# EMC6, ER membrane protein complex subunit 6, Chlorocebus sabaeus

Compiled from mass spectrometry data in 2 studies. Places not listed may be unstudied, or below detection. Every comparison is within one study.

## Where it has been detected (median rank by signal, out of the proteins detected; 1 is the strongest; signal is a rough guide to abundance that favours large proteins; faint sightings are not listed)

- COS-7 cells [#820 of 7900 (1 study)]
- Vero E6 cells [#2100 of 4000 (1 study)]
- Vero E6 cells (Chlorocebus sabaeus with Severe acute respiratory syndrome coronavirus 2) [#2600 of 4300 (1 study)]